## SNX12, Sorting nexin 12 in Macaca mulatta

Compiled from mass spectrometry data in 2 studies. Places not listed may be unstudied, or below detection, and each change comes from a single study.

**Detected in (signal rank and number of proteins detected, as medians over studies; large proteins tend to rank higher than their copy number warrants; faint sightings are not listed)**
primary visual cortex [rank 770 of 1200 (1 study)]
entorhinal cortex [rank 800 of 1300 (1 study)]

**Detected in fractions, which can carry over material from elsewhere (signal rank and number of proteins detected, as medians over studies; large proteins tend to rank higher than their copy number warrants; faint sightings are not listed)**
prefrontal cortex, heat-stable fraction [rank 360 of 1200 (1 study)]